== anc1 (ADP,ATP carrier protein) in Schizosaccharomyces pombe [Q09188] ==

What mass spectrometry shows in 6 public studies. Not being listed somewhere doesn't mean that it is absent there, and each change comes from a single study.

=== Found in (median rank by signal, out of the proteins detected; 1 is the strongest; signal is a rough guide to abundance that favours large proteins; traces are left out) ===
- cultured cells: #220 of 1800 (4 studies, 120 to 580)

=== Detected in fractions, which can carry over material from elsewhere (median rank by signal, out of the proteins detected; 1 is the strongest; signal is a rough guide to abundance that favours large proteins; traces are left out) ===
- cultured cells, culture medium: #680 of 2800 (1 study)

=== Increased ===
- Schizosaccharomyces pombe whole-cell lysates | phosphate-free medium for 8 h vs before starvation | 1.4×
- Schizosaccharomyces pombe whole-cell lysates | phosphate-free medium for 12 h vs before starvation | 1.6×
- Schizosaccharomyces pombe whole-cell lysates | phosphate-free medium for 24 h vs before starvation | 2×